**V-type proton ATPase catalytic subunit A (TFP1), Candida albicans [Q5AJB1]**

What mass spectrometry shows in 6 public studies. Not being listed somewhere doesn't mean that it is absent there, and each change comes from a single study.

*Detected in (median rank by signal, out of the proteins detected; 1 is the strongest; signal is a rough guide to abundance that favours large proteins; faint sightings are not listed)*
cultured cells — rank 300 of 3400 (4 studies, 26 to 480)
bone marrow-derived macrophages (Mus musculus with Candida albicans) — rank 640 of 9300 (1 study)

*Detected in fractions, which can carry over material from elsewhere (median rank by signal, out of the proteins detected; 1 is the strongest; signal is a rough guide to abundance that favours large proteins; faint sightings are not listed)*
cultured cells, mitochondria — rank 200 of 2000 (1 study)